**Stearidonic acid**

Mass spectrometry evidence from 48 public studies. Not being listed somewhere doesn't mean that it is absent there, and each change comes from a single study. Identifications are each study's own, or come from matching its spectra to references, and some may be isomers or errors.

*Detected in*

- blood plasma (Homo sapiens)	14 studies
- blood serum (Mus musculus)	7 studies
- blood serum (Homo sapiens)	6 studies
- blood plasma (Mus musculus)	5 studies
- heart (Mus musculus)	3 studies
- lung (Mus musculus)	2 studies
- cecal contents (Mus musculus)	2 studies
- colon contents (Mus musculus)	2 studies
- right ventricle (Rattus norvegicus)	2 studies
- whole animal (Caenorhabditis elegans)	1 study
- blood serum (Homo sapiens with Plasmodium falciparum)	1 study
- liver (Homo sapiens)	1 study
- amniotic fluid (Homo sapiens)	1 study
- liver (Macaca fascicularis)	1 study
- hepatic portal vein serum (Macaca fascicularis)	1 study
- RAW264.7 cells (Mus musculus)	1 study
- cecal contents (Mus musculus with Clostridioides difficile)	1 study
- blood (Mus musculus)	1 study
- feces (Mus musculus)	1 study
- blood plasma (Mus musculus with Plasmodium chabaudi)	1 study
- kidney (Mus musculus)	1 study
- red blood cells (Mus musculus)	1 study
- liver (Mus musculus)	1 study
- duodenum (Mus musculus)	1 study
- brain (Mus musculus)	1 study
- cecum (Mus musculus with Escherichia coli)	1 study
- cecum (Mus musculus)	1 study
- colon mucosa (Mus musculus)	1 study
- stomach contents (Mus musculus)	1 study
- proximal small intestine contents (Mus musculus)	1 study
- mid small intestine contents (Mus musculus)	1 study
- distal small intestine contents (Mus musculus)	1 study
- bone marrow-derived macrophages (Mus musculus)	1 study
- blood plasma (Rattus norvegicus)	1 study
- feces (microbial community with Homo sapiens)	1 study

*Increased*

- blood plasma from people with Down syndrome vs blood plasma from people without Down syndrome; trisomy 21 vs euploid controls: 1.6x (n=103)
- serum of male student race walkers; immediately after race walking vs before exercise: 2.8x (n=19)
- serum of male student race-walking athletes; immediately after race walk vs before race walk: 2.6x (n=19)
- cecal content of cefoperazone-treated adult C57BL/6 mice; 30 h after C. difficile challenge vs before challenge: 2.3x (n=7)
- lungs of 10-week-old female db/db mice vs lungs of 10-week-old female WT C57BL/6J mice; db/db vs WT, both exposed to room air: 2x (n=8)
- thioglycollate-elicited peritoneal macrophages of male mice; high cholesterol/high fat diet vs normal diet, both wild type: 2x (n=9)
- thioglycollate-elicited peritoneal macrophages of male mice; high cholesterol/high fat diet vs normal diet, both Ldlr knockout: 3.9x (n=9)
- thioglycollate-elicited peritoneal macrophages of male mice; Ldlr knockout vs wild type, both on high cholesterol/high fat diet: 1.7x (n=9)

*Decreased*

- blood plasma of healthy adults with overweight or obesity; low-dose glucagon infusion 4 h vs before infusion: 3.1x (n=11)
- blood plasma of healthy adults with overweight or obesity; high-dose glucagon infusion 4 h vs before infusion: 3.7x (n=10)
- blood plasma of mice; 10 Gy irradiation vs not irradiated, iron-loaded: 2.2x (n=5)
- blood plasma of mice; 11 Gy irradiation vs not irradiated, iron-loaded: 2x (n=5)
- serum of 6-week-old female CB-17 SCID mice; high-fat diet vs normal diet: 3.6x (n=5)
- luminal contents of the colon of C57BL/6 mice; amoxicillin vs vehicle: 1.8x (n=5)
- heart of adult mice; 11 Gy irradiation vs no irradiation, both saline-infused: 2.1x (n=4)
- liver of adult mice; 11 Gy irradiation vs no irradiation, both after saline infusion: 2.9x (n=4)
- red blood cells of mice; 11 Gy irradiation vs not irradiated, after saline infusion: 1.7x (n=4)
- right ventricular free wall of adult male rats; monocrotaline with vehicle vs control: 1.8x (n=10)